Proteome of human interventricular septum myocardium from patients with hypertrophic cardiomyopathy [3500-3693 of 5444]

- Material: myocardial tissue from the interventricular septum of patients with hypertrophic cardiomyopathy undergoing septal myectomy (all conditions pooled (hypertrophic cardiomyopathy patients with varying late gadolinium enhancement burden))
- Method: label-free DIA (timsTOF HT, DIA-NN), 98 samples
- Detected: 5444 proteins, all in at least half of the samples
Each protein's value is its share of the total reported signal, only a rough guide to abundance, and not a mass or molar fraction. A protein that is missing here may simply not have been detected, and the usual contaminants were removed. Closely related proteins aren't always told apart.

| Rank | Gene | Protein | Amount (ppm) | Seen in |
| --- | --- | --- | --- | --- |
| 3500 | MTHFD2L | Bifunctional methylenetetrahydrofolate dehydrogenase/cyclohydrolase 2, mitochondrial | 15 | 98/98 |
| 3501 | SCLY | Selenocysteine lyase | 15 | 98/98 |
| 3502 | PTRH2 | Peptidyl-tRNA hydrolase 2, mitochondrial | 15 | 98/98 |
| 3503 | KYAT3 | Kynurenine--oxoglutarate transaminase 3 | 15 | 98/98 |
| 3504 | ACOX2 | Peroxisomal acyl-coenzyme A oxidase 2 | 15 | 98/98 |
| 3505 | NUP205 | Nuclear pore complex protein Nup205 | 15 | 98/98 |
| 3506 | CTSH | Pro-cathepsin H | 15 | 98/98 |
| 3507 | DAAM1 | Disheveled-associated activator of morphogenesis 1 | 15 | 98/98 |
| 3508 | RAD21 | Double-strand-break repair protein rad21 homolog | 15 | 98/98 |
| 3509 | ISG15 | Ubiquitin-like protein ISG15 | 15 | 98/98 |
| 3510 | MYG1 | MYG1 exonuclease | 15 | 98/98 |
| 3511 | COL4A5 | Collagen alpha-5(IV) chain | 15 | 94/98 |
| 3512 | GOPC | Golgi-associated PDZ and coiled-coil motif-containing protein | 15 | 98/98 |
| 3513 | HECTD1 | E3 ubiquitin-protein ligase HECTD1 | 15 | 98/98 |
| 3514 | CTNNBL1 | Beta-catenin-like protein 1 | 15 | 98/98 |
| 3515 | SNX18 | Sorting nexin-18 | 15 | 98/98 |
| 3516 | ALG9 | Alpha-1,2-mannosyltransferase ALG9 | 15 | 98/98 |
| 3517 | PEX14 | Peroxisomal membrane protein PEX14 | 15 | 98/98 |
| 3518 | CNOT3 | CCR4-NOT transcription complex subunit 3 | 15 | 94/98 |
| 3519 | UBAP2L | Ubiquitin-associated protein 2-like | 15 | 98/98 |
| 3520 | TPRG1L | Tumor protein p63-regulated gene 1-like protein | 15 | 98/98 |
| 3521 | ARAF | Serine/threonine-protein kinase A-Raf | 15 | 98/98 |
| 3522 | DCUN1D1 | DCN1-like protein 1 | 15 | 98/98 |
| 3523 | MAP3K7CL | MAP3K7 C-terminal-like protein | 15 | 92/98 |
| 3524 | PRPF40A | Pre-mRNA-processing factor 40 homolog A | 15 | 97/98 |
| 3525 | DCAF11 | DDB1- and CUL4-associated factor 11 | 15 | 98/98 |
| 3526 | A0A5C2G3L5 | IGL c2027_light_IGLV1-40_IGLJ3 | 15 | 66/98 |
| 3527 | KIF13A | Kinesin-like protein KIF13A | 15 | 98/98 |
| 3528 | OSBPL1A | Oxysterol-binding protein-related protein 1 | 15 | 98/98 |
| 3529 | A0A384MDZ8 | aldehyde dehydrogenase (NAD(+)) | 15 | 97/98 |
| 3530 | SLC44A1 | Choline transporter-like protein 1 | 14 | 98/98 |
| 3531 | PCTP | Phosphatidylcholine transfer protein | 14 | 97/98 |
| 3532 | TMEM177 | Transmembrane protein 177 | 14 | 98/98 |
| 3533 | ST3GAL1 | CMP-N-acetylneuraminate-beta-galactosamide-alpha-2,3-sialyltransferase 1 | 14 | 93/98 |
| 3534 | HCLS1 | Hematopoietic lineage cell-specific protein | 14 | 98/98 |
| 3535 | BASP1 | Brain acid soluble protein 1 | 14 | 98/98 |
| 3536 | SH3GL1 | Endophilin-A2 | 14 | 97/98 |
| 3537 | STX18 | Syntaxin-18 | 14 | 98/98 |
| 3538 | B7Z1F8 | cDNA FLJ53025, highly similar to Complement C4-B | 14 | 62/98 |
| 3539 | RAC2 | Ras-related C3 botulinum toxin substrate 2 | 14 | 98/98 |
| 3540 | NCK1 | SH2/SH3 adapter protein NCK1 | 14 | 98/98 |
| 3541 | AIG1 | Androgen-induced gene 1 protein | 14 | 98/98 |
| 3542 | EPB41L1 | Band 4.1-like protein 1 | 14 | 97/98 |
| 3543 | MARK3 | MAP/microtubule affinity-regulating kinase 3 | 14 | 98/98 |
| 3544 | CYFIP2 | Cytoplasmic FMR1-interacting protein 2 | 14 | 98/98 |
| 3545 | MST1 | Hepatocyte growth factor-like protein | 14 | 98/98 |
| 3546 | CHERP | Calcium homeostasis endoplasmic reticulum protein | 14 | 98/98 |
| 3547 | PTDSS2 | Phosphatidylserine synthase 2 | 14 | 98/98 |
| 3548 | TFB2M | Dimethyladenosine transferase 2, mitochondrial | 14 | 98/98 |
| 3549 | VPS16 | Vacuolar protein sorting-associated protein 16 homolog | 14 | 98/98 |
| 3550 | COG4 | Conserved oligomeric Golgi complex subunit 4 | 14 | 98/98 |
| 3551 | C6orf47 | Uncharacterized protein C6orf47 | 14 | 98/98 |
| 3552 | ACOT8 | Acyl-coenzyme A thioesterase 8 | 14 | 96/98 |
| 3553 | RPA3 | Replication protein A 14 kDa subunit | 14 | 98/98 |
| 3554 | RBBP4 | Histone-binding protein RBBP4 | 14 | 98/98 |
| 3555 | HLA-DPB1 | HLA class II histocompatibility antigen, DP beta 1 chain | 14 | 71/98 |
| 3556 | ECM1 | Extracellular matrix protein 1 | 14 | 98/98 |
| 3557 | IMPACT | Protein IMPACT | 14 | 98/98 |
| 3558 | PPP2R3A | Serine/threonine-protein phosphatase 2A regulatory subunit B'' subunit alpha | 14 | 98/98 |
| 3559 | CETN2 | Centrin-2 | 14 | 97/98 |
| 3560 | MRPS17 | Small ribosomal subunit protein uS17m | 14 | 98/98 |
| 3561 | FUT8 | Alpha-(1,6)-fucosyltransferase | 14 | 55/98 |
| 3562 | OGFOD3 | 2-oxoglutarate and iron-dependent oxygenase domain-containing protein 3 | 14 | 98/98 |
| 3563 | SAE1 | SUMO-activating enzyme subunit 1 | 14 | 98/98 |
| 3564 | IGFBP3 | Insulin-like growth factor-binding protein 3 | 14 | 97/98 |
| 3565 | ITSN1 | Intersectin-1 | 14 | 98/98 |
| 3566 | NECTIN2 | Nectin-2 | 14 | 98/98 |
| 3567 | RAD50 | DNA repair protein RAD50 | 14 | 98/98 |
| 3568 | SH3KBP1 | SH3 domain-containing kinase-binding protein 1 | 14 | 97/98 |
| 3569 | PTPRE | Receptor-type tyrosine-protein phosphatase epsilon | 14 | 98/98 |
| 3570 | STAB1 | Stabilin-1 | 14 | 98/98 |
| 3571 | VPS37A | Vacuolar protein sorting-associated protein 37A | 14 | 98/98 |
| 3572 | C11orf96 | Uncharacterized protein C11orf96 | 14 | 98/98 |
| 3573 | ALDH18A1 | Delta-1-pyrroline-5-carboxylate synthase | 14 | 98/98 |
| 3574 | FAF1 | FAS-associated factor 1 | 14 | 98/98 |
| 3575 | AGPAT5 | 1-acyl-sn-glycerol-3-phosphate acyltransferase epsilon | 14 | 94/98 |
| 3576 | MYO5B | Unconventional myosin-Vb | 14 | 92/98 |
| 3577 | PDE4DIP | Myomegalin | 14 | 96/98 |
| 3578 | BECN1 | Beclin-1 | 14 | 83/98 |
| 3579 | CDK11B | Cyclin-dependent kinase 11B | 14 | 80/98 |
| 3580 | TSNAX | Translin-associated protein X | 14 | 97/98 |
| 3581 | PLEKHA2 | Pleckstrin homology domain-containing family A member 2 | 14 | 98/98 |
| 3582 | CCN1 | CCN family member 1 | 14 | 98/98 |
| 3583 | ANKMY2 | Ankyrin repeat and MYND domain-containing protein 2 | 14 | 98/98 |
| 3584 | HNRNPLL | Heterogeneous nuclear ribonucleoprotein L-like | 14 | 98/98 |
| 3585 | COL8A1 | Collagen alpha-1(VIII) chain | 14 | 98/98 |
| 3586 | GBF1 | Golgi-specific brefeldin A-resistance guanine nucleotide exchange factor 1 | 14 | 98/98 |
| 3587 | CYP20A1 | Cytochrome P450 20A1 | 14 | 98/98 |
| 3588 | LXN | Latexin | 14 | 98/98 |
| 3589 | MARK1 | Serine/threonine-protein kinase MARK1 | 14 | 96/98 |
| 3590 | IGFBP5 | Insulin-like growth factor-binding protein 5 | 14 | 97/98 |
| 3591 | STAU2 | Double-stranded RNA-binding protein Staufen homolog 2 | 14 | 98/98 |
| 3592 | PRAF2 | PRA1 family protein 2 | 14 | 96/98 |
| 3593 | RNPS1 | RNA-binding protein with serine-rich domain 1 | 14 | 97/98 |
| 3594 | FUNDC1 | FUN14 domain-containing protein 1 | 14 | 97/98 |
| 3595 | GAPVD1 | GTPase-activating protein and VPS9 domain-containing protein 1 | 14 | 98/98 |
| 3596 | UBE2F | NEDD8-conjugating enzyme UBE2F | 14 | 98/98 |
| 3597 | ROR1 | Inactive tyrosine-protein kinase transmembrane receptor ROR1 | 14 | 98/98 |
| 3598 | SKIC3 | Superkiller complex protein 3 | 14 | 98/98 |
| 3599 | FKBP15 | FK506-binding protein 15 | 14 | 98/98 |
| 3600 | YLPM1 | YLP motif-containing protein 1 | 14 | 97/98 |
| 3601 | MRPL34 | Large ribosomal subunit protein bL34m | 14 | 98/98 |
| 3602 | ZFPL1 | Zinc finger protein-like 1 | 14 | 98/98 |
| 3603 | SBSPON | Somatomedin-B and thrombospondin type-1 domain-containing protein | 14 | 92/98 |
| 3604 | GFUS | GDP-L-fucose synthase | 14 | 98/98 |
| 3605 | PDCL3 | Phosducin-like protein 3 | 14 | 98/98 |
| 3606 | RBM20 | RNA-binding protein 20 | 14 | 98/98 |
| 3607 | MTM1 | Myotubularin | 14 | 98/98 |
| 3608 | RTL8C | Retrotransposon Gag-like protein 8C | 14 | 98/98 |
| 3609 | PLCD3 | 1-phosphatidylinositol 4,5-bisphosphate phosphodiesterase delta-3 | 14 | 98/98 |
| 3610 | USP24 | Ubiquitin carboxyl-terminal hydrolase 24 | 14 | 98/98 |
| 3611 | CEPT1 | Choline/ethanolaminephosphotransferase 1 | 14 | 87/98 |
| 3612 | SELENOP | Selenoprotein P | 14 | 94/98 |
| 3613 | SELENOS | Selenoprotein S | 14 | 98/98 |
| 3614 | DRAP1 | Dr1-associated corepressor | 14 | 53/98 |
| 3615 | PLPP1 | Phospholipid phosphatase 1 | 14 | 97/98 |
| 3616 | ERO1B | ERO1-like protein beta | 14 | 98/98 |
| 3617 | TRAPPC13 | Trafficking protein particle complex subunit 13 | 14 | 97/98 |
| 3618 | VCPIP1 | Deubiquitinating protein VCPIP1 | 14 | 98/98 |
| 3619 | ASPSCR1 | Tether containing UBX domain for GLUT4 | 14 | 98/98 |
| 3620 | RARRES2 | Retinoic acid receptor responder protein 2 | 14 | 98/98 |
| 3621 | VTI1B | Vesicle transport through interaction with t-SNAREs homolog 1B | 14 | 97/98 |
| 3622 | POLR2A | DNA-directed RNA polymerase II subunit RPB1 | 14 | 98/98 |
| 3623 | ALDH1A2 | Retinal dehydrogenase 2 | 14 | 98/98 |
| 3624 | QRSL1 | Glutamyl-tRNA(Gln) amidotransferase subunit A, mitochondrial | 14 | 98/98 |
| 3625 | LEMD3 | Inner nuclear membrane protein Man1 | 14 | 98/98 |
| 3626 | FCGRT | IgG receptor FcRn large subunit p51 | 14 | 98/98 |
| 3627 | MYT1L | Myelin transcription factor 1-like protein | 14 | 49/98 |
| 3628 | TRAPPC6B | Trafficking protein particle complex subunit 6B | 14 | 98/98 |
| 3629 | TRAPPC9 | Trafficking protein particle complex subunit 9 | 14 | 98/98 |
| 3630 | TGFB1I1 | Transforming growth factor beta-1-induced transcript 1 protein | 14 | 98/98 |
| 3631 | SYAP1 | Synapse-associated protein 1 | 14 | 98/98 |
| 3632 | SYNGR1 | Synaptogyrin-1 | 14 | 95/98 |
| 3633 | ANKFY1 | Rabankyrin-5 | 14 | 98/98 |
| 3634 | ENPP4 | Bis(5'-adenosyl)-triphosphatase ENPP4 | 14 | 98/98 |
| 3635 | A0A5C2H1S8 | IG c886_light_IGLV3-25_IGLJ3 | 14 | 86/98 |
| 3636 | CACNA2D2 | Voltage-dependent calcium channel subunit alpha-2/delta-2 | 14 | 97/98 |
| 3637 | ABRAXAS2 | BRISC complex subunit Abraxas 2 | 13 | 98/98 |
| 3638 | TEX264 | Testis-expressed protein 264 | 13 | 98/98 |
| 3639 | EIF2B2 | Translation initiation factor eIF2B subunit beta | 13 | 98/98 |
| 3640 | USE1 | Vesicle transport protein USE1 | 13 | 98/98 |
| 3641 | SEC24D | Protein transport protein Sec24D | 13 | 98/98 |
| 3642 | CLIC6 | Chloride intracellular channel protein 6 | 13 | 97/98 |
| 3643 | GUSB | Beta-glucuronidase | 13 | 98/98 |
| 3644 | CLASP2 | CLIP-associating protein 2 | 13 | 98/98 |
| 3645 | SMIM12 | Small integral membrane protein 12 | 13 | 98/98 |
| 3646 | SLC33A1 | Acetyl-coenzyme A transporter 1 | 13 | 97/98 |
| 3647 | A0A5C2FUT3 | IGL c761_light_IGKV3-20_IGKJ3 | 13 | 80/98 |
| 3648 | NASP | Nuclear autoantigenic sperm protein | 13 | 98/98 |
| 3649 | ZRANB2 | Zinc finger Ran-binding domain-containing protein 2 | 13 | 94/98 |
| 3650 | SHARPIN | Sharpin | 13 | 93/98 |
| 3651 | ALG11 | GDP-Man:Man(3)GlcNAc(2)-PP-Dol alpha-1,2-mannosyltransferase | 13 | 98/98 |
| 3652 | A0A5C2G9L4 | IGH + IGL c494_heavy_IGHV3-9_IGHD4-11_IGHJ3 | 13 | 65/98 |
| 3653 | MMUT | Methylmalonyl-CoA mutase, mitochondrial | 13 | 84/98 |
| 3654 | RMDN2 | Regulator of microtubule dynamics protein 2 | 13 | 97/98 |
| 3655 | PLAC9 | Placenta-specific protein 9 | 13 | 94/98 |
| 3656 | SRSF6 | Serine/arginine-rich splicing factor 6 | 13 | 85/98 |
| 3657 | PEAK1 | Inactive tyrosine-protein kinase PEAK1 | 13 | 96/98 |
| 3658 | UBE2A | Ubiquitin-conjugating enzyme E2 A | 13 | 95/98 |
| 3659 | PRPF6 | Pre-mRNA-processing factor 6 | 13 | 98/98 |
| 3660 | CTSF | Cathepsin F | 13 | 97/98 |
| 3661 | GUCY1B1 | Guanylate cyclase soluble subunit beta-1 | 13 | 98/98 |
| 3662 | FBXO42 | F-box only protein 42 | 13 | 90/98 |
| 3663 | RP2 | Protein XRP2 | 13 | 98/98 |
| 3664 | PIP4K2B | Phosphatidylinositol 5-phosphate 4-kinase type-2 beta | 13 | 98/98 |
| 3665 | TSTD1 | Thiosulfate:glutathione sulfurtransferase | 13 | 89/98 |
| 3666 | DOHH | Deoxyhypusine hydroxylase | 13 | 98/98 |
| 3667 | TCERG1 | Transcription elongation regulator 1 | 13 | 98/98 |
| 3668 | CFAP47 | Cilia- and flagella-associated protein 47 | 13 | 80/98 |
| 3669 | RABL6 | Rab-like protein 6 | 13 | 98/98 |
| 3670 | OSTC | Oligosaccharyltransferase complex subunit OSTC | 13 | 98/98 |
| 3671 | SEPHS2 | Selenide, water dikinase 2 | 13 | 97/98 |
| 3672 | CBR3 | Carbonyl reductase [NADPH] 3 | 13 | 98/98 |
| 3673 | STARD10 | START domain-containing protein 10 | 13 | 97/98 |
| 3674 | ACACB | Acetyl-CoA carboxylase 2 | 13 | 98/98 |
| 3675 | LPCAT2 | Lysophosphatidylcholine acyltransferase 2 | 13 | 98/98 |
| 3676 | KDM1A | Lysine-specific histone demethylase 1A | 13 | 98/98 |
| 3677 | CERS6 | Ceramide synthase 6 | 13 | 97/98 |
| 3678 | AP3M1 | AP-3 complex subunit mu-1 | 13 | 98/98 |
| 3679 | GIMAP4 | GTPase IMAP family member 4 | 13 | 98/98 |
| 3680 | ZFR | Zinc finger RNA-binding protein | 13 | 98/98 |
| 3681 | CD74 | HLA class II histocompatibility antigen gamma chain | 13 | 98/98 |
| 3682 | RFTN1 | Raftlin | 13 | 98/98 |
| 3683 | FBXW11 | F-box/WD repeat-containing protein 11 | 13 | 82/98 |
| 3684 | ABCC1 | Multidrug resistance-associated protein 1 | 13 | 98/98 |
| 3685 | UBA5 | Ubiquitin-like modifier-activating enzyme 5 | 13 | 98/98 |
| 3686 | SMARCE1 | SWI/SNF-related matrix-associated actin-dependent regulator of chromatin subfamily E member 1 | 13 | 98/98 |
| 3687 | GIPC1 | PDZ domain-containing protein GIPC1 | 13 | 98/98 |
| 3688 | MOCS2 | Molybdopterin synthase catalytic subunit | 13 | 98/98 |
| 3689 | UBXN4 | UBX domain-containing protein 4 | 13 | 98/98 |
| 3690 | SCYL2 | SCY1-like protein 2 | 13 | 98/98 |
| 3691 | PPP1R21 | Protein phosphatase 1 regulatory subunit 21 | 13 | 98/98 |
| 3692 | GCA | Grancalcin | 13 | 98/98 |
| 3693 | ACAD11 | Acyl-CoA dehydrogenase family member 11 | 13 | 95/98 |